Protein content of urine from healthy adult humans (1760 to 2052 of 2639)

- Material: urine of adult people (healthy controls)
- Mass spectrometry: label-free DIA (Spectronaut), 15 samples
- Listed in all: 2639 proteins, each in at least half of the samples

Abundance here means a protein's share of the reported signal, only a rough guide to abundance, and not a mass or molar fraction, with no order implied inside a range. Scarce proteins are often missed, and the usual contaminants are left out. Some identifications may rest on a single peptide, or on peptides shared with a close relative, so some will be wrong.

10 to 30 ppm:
Gene or accession	Protein
A0A384NL10	Epididymis secretory sperm binding protein
A0A482E8B0	Glycoside hydrolase family 78 alpha-L-rhamnosidase B
A0A494C0F3	EXPERA domain-containing protein
A0A5C2FSZ2	IGL c38_light_IGKV4-1_IGKJ1
A0A5C2FTN8	IGL c351_light_IGLV2-14_IGLJ1
A0A5C2FTV4	IGL c408_light_IGKV3-20_IGKJ2
A0A5C2FUS3	IGL c512_light_IGKV4-1_IGKJ4
A0A5C2FVD6	IGL c991_light_IGLV2-23_IGLJ2
A0A5C2FVE4	IGL c40_light_IGKV3-20_IGKJ2
A0A5C2FVL3	IGL c216_light_IGKV3-20_IGKJ1
A0A5C2FVL4	IGL c1098_light_IGLV1-40_IGLJ3
A0A5C2FWI5	IGL c480_light_IGKV1-12_IGKJ2
A0A5C2FWX2	IGL c620_light_IGLV1-44_IGLJ3
A0A5C2FWY4	IGL c1541_light_IGLV2-11_IGLJ3
A0A5C2FX87	IGL c1668_light_IGKV2-28_IGKJ1
A0A5C2FX99	IGL c1589_light_IGKV4-1_IGKJ4
A0A5C2FXJ0	IGL c325_light_IGKV2-24_IGKJ4
A0A5C2FXX9	IGL c1742_light_IGKV3-20_IGKJ4
A0A5C2FYD6	IGL c1240_light_IGLV2-14_IGLJ2
A0A5C2FYG7	IGL c1216_light_IGKV3-20_IGKJ2
A0A5C2FYU0	IGL c2072_light_IGKV4-1_IGKJ1
A0A5C2FZM6	IGL c1115_light_IGLV3-1_IGLJ2
A0A5C2FZM8	IGL c2382_light_IGKV1D-39_IGKJ1
A0A5C2FZP6	IGL c747_light_IGKV1-39_IGKJ2
A0A5C2G0W5	IGL c1117_light_IGKV3-11_IGKJ4
A0A5C2G146	IGL c2852_light_IGKV3-20_IGKJ2
A0A5C2G290	IGL c2065_light_IGKV3-15_IGKJ1
A0A5C2G2W4	IGL c2295_light_IGKV3-15_IGKJ3
A0A5C2G318	IGL c3542_light_IGLV2-11_IGLJ1
A0A5C2G4A3	IGL c2297_light_IGKV3-11_IGKJ2
A0A5C2G4T2	IGL c4149_light_IGKV3-20_IGKJ1
A0A5C2G4T4	IGL c3550_light_IGLV3-19_IGLJ3
A0A5C2G4V9	IGL c4179_light_IGKV3-15_IGKJ1
A0A5C2G6D3	IGL c3207_light_IGLV6-57_IGLJ3
A0A5C2G6P8	IGL c2028_light_IGLV2-8_IGLJ3
A0A5C2G6X2	IGL c2183_light_IGKV3-11_IGKJ4
A0A5C2G775	IGL c2293_light_IGKV3-20_IGKJ1
A0A5C2G7L3	IGL c484_light_IGLV1-51_IGLJ1
A0A5C2G851	IGL c547_light_IGKV4-1_IGKJ2
A0A5C2G8D9	IGL c290_light_IGLV1-47_IGLJ2
A0A5C2G965	IGL c174_light_IGKV1D-33_IGKJ3
A0A5C2G9T9	IGH + IGL c600_heavy_IGHV3-23_IGHD3-3_IGHJ3
A0A5C2GAW1	IGL c562_light_IGKV1D-39_IGKJ1
A0A5C2GCE0	IGH + IGL c263_light_IGKV1-27_IGKJ3
A0A5C2GFF9	IG c1108_heavy_IGHV1-69_IGHD3-22_IGHJ6
A0A5C2GFQ0	IGL c219_light_IGLV1-40_IGLJ3
A0A5C2GGK6	IGH + IGL c311_light_IGKV4-1_IGKJ2
A0A5C2GH70	IG c941_heavy_IGHV3-7_IGHD3-3_IGHJ6
A0A5C2GJ02	IG c228_light_IGKV3-20_IGKJ1
A0A5C2GKP9	IG c350_light_IGKV2D-29_IGKJ4
A0A5C2GKU3	IG c140_light_IGKV3-20_IGKJ1
A0A5C2GLB0	IG c646_light_IGLV3-21_IGLJ2
A0A5C2GLD2	IG c747_light_IGKV3-15_IGKJ2
A0A5C2GN11	IG c1135_light_IGKV3-15_IGKJ2
A0A5C2GP42	IG c297_light_IGLV2-23_IGLJ2
A0A5C2GP63	IG c499_light_IGKV3-11_IGKJ1
A0A5C2GRI1	IG c94_light_IGKV3-20_IGKJ3
A0A5C2GRU1	IG c224_light_IGKV4-1_IGKJ1
A0A5C2GSP5	IG c354_light_IGLV2-8_IGLJ1
A0A5C2GTZ2	IG c1163_light_IGKV2D-28_IGKJ3
A0A5C2GV65	IG c683_light_IGKV3-20_IGKJ2
A0A5C2GW68	IG c1805_light_IGKV1D-13_IGKJ2
A0A5C2GWS2	IG c1272_light_IGLV2-11_IGLJ3
A0A5C2GX76	IG c1827_light_IGLV2-23_IGLJ1
A0A5C2GX83	IG c1039_light_IGKV4-1_IGKJ2
A0A5C2GYH7	IG c698_light_IGKV1-5_IGKJ1
A0A5C2GZG4	IG c96_light_IGKV3-15_IGKJ2
A0A5C2H0D6	IG c1408_light_IGKV1D-13_IGKJ2
A0A5C2H0E8	IG c1550_light_IGKV3-15_IGKJ1
A0A5C2H0H1	IG c1570_light_IGKV3-11_IGKJ3
A0A5C2H3P8	IG c1656_light_IGKV3-20_IGKJ1
A0A7S5BYL0	IGH c651_heavy_IGHV3-23_IGHD3-22_IGHJ4
A0A7S5BZC5	IGH c1313_heavy_IGHV5-51_IGHD6-13_IGHJ6
A0A7S5BZY8	IGH c1014_heavy_IGHV3-74_IGHD5-24_IGHJ4
A0A7S5C0H2	IGH c1943_heavy_IGHV3-74_IGHD3-22_IGHJ4
A0A7S5C103	IGH c1129_heavy_IGHV1-18_IGHD3-9_IGHJ4
A0A7S5C223	IGH c2199_heavy_IGHV2-5_IGHD4-23_IGHJ4
A0A7S5C260	IGH c2803_heavy_IGHV5-51_IGHD5-24_IGHJ2
A0A7S5C3P9	IGH c3307_heavy_IGHV3-74_IGHD3-9_IGHJ4
A0A890VVY0	Light chain variable region
ABCB1	ATP-dependent translocase ABCB1
ACO1	Cytoplasmic aconitate hydratase
ACTB	Actin, cytoplasmic 1
ACY3	N-acyl-aromatic-L-amino acid amidohydrolase (carboxylate-forming)
ADAM9	Disintegrin and metalloproteinase domain-containing protein 9
ADIPOQ	Adiponectin
AKR1C3	Aldo-keto reductase family 1 member C3
AKR7A2	Aflatoxin B1 aldehyde reductase member 2
ALCAM	CD166 antigen
ALDH1L1	Cytosolic 10-formyltetrahydrofolate dehydrogenase
ALDH7A1	Alpha-aminoadipic semialdehyde dehydrogenase
ANP32A	Acidic leucine-rich nuclear phosphoprotein 32 family member A
ARF4	ADP-ribosylation factor 4
ARF6	ADP-ribosylation factor 6
ARG1	Arginase-1
ATP6V1A	V-type proton ATPase catalytic subunit A
ATP6V1B1	V-type proton ATPase subunit B, kidney isoform
B2R7S0	cDNA, FLJ93576, highly similar to Homo sapiens arylsulfatase E (chondrodysplasia punctata 1) (ARSE), mRNA
B4DQ50	cDNA FLJ56823, highly similar to Protein-glutamine gamma-glutamyltransferase E
B7Z2X4	Gelsolin
BIN1	Bridging integrator 1, isoform CRA_d
C11orf52	Uncharacterized protein C11orf52
C1QB	Complement C1q subcomponent subunit B
C1QBP	Complement component 1 Q subcomponent-binding protein, mitochondrial
CA4	Carbonic anhydrase 4
CAB39	Calcium-binding protein 39
CAPNS1	Calpain small subunit 1
CARHSP1	Calcium-regulated heat-stable protein 1
CCT8	T-complex protein 1 subunit theta
CD300LF	CMRF35-like molecule 1
CDH20	Cadherin-20
CDH5	Cadherin-5
CHI3L1	Chitinase-3-like protein 1
CHMP1A	Charged multivesicular body protein 1a
CLCA4	Calcium-activated chloride channel regulator 4
CLRN3	Clarin-3
CMPK1	UMP-CMP kinase
COL11A1	Collagen alpha-1(XI) chain
COL6A2	Collagen alpha-2(VI) chain
COL7A1	Collagen alpha-1(VII) chain
CPPED1	Serine/threonine-protein phosphatase CPPED1
CR1	Complement receptor type 1
CRABP2	Cellular retinoic acid-binding protein 2
CRISPLD2	Cysteine-rich secretory protein LCCL domain-containing 2
CRTAC1	Cartilage acidic protein 1
CST2	Cystatin-SA
CTSS	Cathepsin S
DEFA6	Defensin-6
DLAT	Dihydrolipoyllysine-residue acetyltransferase component of pyruvate dehydrogenase complex, mitochondrial
DMP1	Dentin matrix acidic phosphoprotein 1
DNAJA1	DnaJ homolog subfamily A member 1
DNPH1	5-hydroxymethyl-dUMP N-hydrolase
DSG3	Desmoglein-3
DSP	Desmoplakin
EHD1	EH domain-containing protein 1
EMID1	EMI domain-containing protein 1
ENOPH1	Enolase-phosphatase E1
ENPP4	Bis(5'-adenosyl)-triphosphatase ENPP4
EPHA4	Ephrin type-A receptor 4
EPS8	Epidermal growth factor receptor kinase substrate 8
EPS8L2	Epidermal growth factor receptor kinase substrate 8-like protein 2
ERBB3	Receptor tyrosine-protein kinase erbB-3
ERO1A	ERO1-like protein alpha
ESD	S-formylglutathione hydrolase
FAM114A1	Protein NOXP20
FCER1A	High affinity immunoglobulin epsilon receptor subunit alpha
FCER2	Low affinity immunoglobulin epsilon Fc receptor
FETUB	Fetuin-B
FGG	Fibrinogen gamma chain
FGL2	Fibroleukin
FLRT2	Leucine-rich repeat transmembrane protein FLRT2
FTCD	Formimidoyltransferase-cyclodeaminase
GALC	Galactocerebrosidase
GALNT18	Polypeptide N-acetylgalactosaminyltransferase 18
GBA1	Lysosomal acid glucosylceramidase
GCA	Grancalcin
GLTP	Glycolipid transfer protein
GLUL	Glutamine synthetase
GMFB	Glia maturation factor beta
GMFG	Glia maturation factor gamma
GOLIM4	Golgi integral membrane protein 4
GOLM2	Protein GOLM2
GSR	Glutathione reductase, mitochondrial
GSTM2	Glutathione S-transferase Mu 2
HADHA	Trifunctional enzyme subunit alpha, mitochondrial
HBG1	Hemoglobin subunit gamma-1
hCG_1979341	HCG1979341, isoform CRA_a
HLA-DRA	HLA class II histocompatibility antigen, DR alpha chain
HNRNPA3	Heterogeneous nuclear ribonucleoprotein A3
IDS	Iduronate 2-sulfatase
IFNAR1	Interferon alpha/beta receptor 1
IGHV2-70D	Immunoglobulin heavy variable 2-70D
IGLON5	IgLON family member 5
IL1R1	Interleukin-1 receptor type 1
IL6R	Interleukin-6 receptor subunit alpha
INHBA	Inhibin beta A chain
IQGAP1	Ras GTPase-activating-like protein IQGAP1
ITGB1	Integrin beta-1
ITIH2	Inter-alpha-trypsin inhibitor heavy chain H2
ITM2B	Integral membrane protein 2B
JUP	Junction plakoglobin
KL	Klotho
KLRK1	NKG2-D type II integral membrane protein
KRT7	Keratin, type II cytoskeletal 7
LAMB2	Laminin subunit beta-2
LAP3	Cytosol aminopeptidase
LGALS7	Galectin-7
LILRB1	Leukocyte immunoglobulin-like receptor subfamily B member 1
LIPA	Lysosomal acid lipase/cholesteryl ester hydrolase
LPAL2	Putative apolipoprotein(a)-like protein 2
LRP1	Prolow-density lipoprotein receptor-related protein 1
LSP1	Lymphocyte-specific protein 1
LSR	Lipolysis-stimulated lipoprotein receptor
MAN1C1	Mannosyl-oligosaccharide 1,2-alpha-mannosidase IC
MDH2	Malate dehydrogenase, mitochondrial
MEGF6	Multiple epidermal growth factor-like domains protein 6
MIA2	Melanoma inhibitory activity protein 2
MINPP1	Multiple inositol polyphosphate phosphatase 1
MMP9	Matrix metalloproteinase-9
MXRA5	Matrix-remodeling-associated protein 5
MYDGF	Myeloid-derived growth factor
NAXE	NAD(P)H-hydrate epimerase
NCCRP1	F-box only protein 50
NPEPPS	Puromycin-sensitive aminopeptidase
NPHS2	Podocin
NPR3	Atrial natriuretic peptide receptor 3
NT5C	5'(3')-deoxyribonucleotidase, cytosolic type
NTRK2	Tyrosine-protein kinase receptor
PAFAH1B2	Platelet-activating factor acetylhydrolase IB subunit alpha2
PAM	Peptidyl-glycine alpha-amidating monooxygenase
PAPLN	Papilin
PBLD	Phenazine biosynthesis-like domain-containing protein
PCBD1	Pterin-4-alpha-carbinolamine dehydratase
PCCA	Propionyl-CoA carboxylase alpha chain, mitochondrial
PCDHA7	Protocadherin alpha-7
PCDHB16	Protocadherin beta-16
PCOLCE2	Procollagen C-endopeptidase enhancer 2
PDCD10	Programmed cell death protein 10
PDE3A	cGMP-inhibited 3',5'-cyclic phosphodiesterase 3A
PGRMC1	Membrane-associated progesterone receptor component 1
PLXNB1	Plexin-B1
PNPO	Pyridoxine-5'-phosphate oxidase
PPL	Periplakin
Q6LBZ0	Proto-oncogene c-sis for PDGF B chain (platelet-derived growth factor)
Q9NXI0	cDNA FLJ20242 fis, clone COLF6369
Q9P1C5	Inter-alpha-trypsin inhibitor heavy chain H1
RAP1A	Ras-related protein Rap-1A
RARRES1	Retinoic acid receptor responder protein 1
RCN3	Reticulocalbin-3
RPS3	Small ribosomal subunit protein uS3
S100A13	Protein S100-A13
S100A14	Protein S100-A14
SCGB2A2	Mammaglobin-A
SCUBE1	Signal peptide, CUB and EGF-like domain-containing protein 1
SELPLG	P-selectin glycoprotein ligand 1
SEMA4B	Semaphorin-4B
SGSM2	Small G protein signaling modulator 2
SKP1	S-phase kinase-associated protein 1
SLC3A1	Amino acid transporter heavy chain SLC3A1
SLC5A12	Sodium-coupled monocarboxylate transporter 2
SLC7A2	Cationic amino acid transporter 2
SMIM22	Small integral membrane protein 22
SMPD1	Sphingomyelin phosphodiesterase
SMPDL3A	Cyclic GMP-AMP phosphodiesterase SMPDL3A
SMPDL3B	Acid sphingomyelinase-like phosphodiesterase 3b
SNX9	Sorting nexin-9
SOD2	Superoxide dismutase [Mn], mitochondrial
SPOCK1	Testican-1
SST	Somatostatin
ST3GAL6	Type 2 lactosamine alpha-2,3-sialyltransferase
ST6GAL1	Beta-galactoside alpha-2,6-sialyltransferase 1
STAB2	Stabilin-2
TLN1	Talin-1
TMED9	Transmembrane emp24 domain-containing protein 9
TMEM106A	Transmembrane protein 106A
TP53I3	Quinone oxidoreductase PIG3
TPM4	Tropomyosin alpha-4 chain
TPMT	Thiopurine S-methyltransferase
TRIM29	Tripartite motif-containing protein 29
TSPAN8	Tetraspanin-8
TTYH3	Protein tweety homolog 3
TYMP	Thymidine phosphorylase
UBA1	Ubiquitin-like modifier-activating enzyme 1
UBE2L3	Ubiquitin-conjugating enzyme E2 L3
UBE2N	Ubiquitin-conjugating enzyme E2 N
VCL	Vinculin
VDAC3	Non-selective voltage-gated ion channel VDAC3
VIL1	Villin-1
WASL	Actin nucleation-promoting factor WASL
XG	Glycoprotein Xg

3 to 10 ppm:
Id	Protein name
A0A109PW41	GCT-A2 light chain variable region
A0A5C2FSU3	IGL c11_light_IGKV3-15_IGKJ2
A0A5C2FWX3	IGL c1531_light_IGKV4-1_IGKJ4
A0A5C2FYV6	IGL c1854_light_IGKV4-1_IGKJ2
A0A5C2GB75	IGH + IGL c452_light_IGLV4-69_IGLJ3
A0A5C2GVU5	IG c1705_light_IGKV3-11_IGKJ1
ACTR3	Actin-related protein 3
ADAMTSL2	ADAMTS-like protein 2
B3GALNT1	UDP-GalNAc:beta-1,3-N-acetylgalactosaminyltransferase 1
CCT3	T-complex protein 1 subunit gamma
ECRG4	Augurin
GSDMA	Gasdermin-A
HMGN2	Non-histone chromosomal protein HMG-17
IFT25	Intraflagellar transport protein 25 homolog
JAML	Junctional adhesion molecule-like
KLK10	KLK10 protein
KLK11	Kallikrein-11
KLK13	Kallikrein-13
KLK6	Kallikrein-6
PSMA4	Proteasome subunit alpha type-4
PTPRK	Receptor-type tyrosine-protein phosphatase kappa
SIGLEC1	Sialoadhesin
TARDBP	TAR DNA-binding protein 43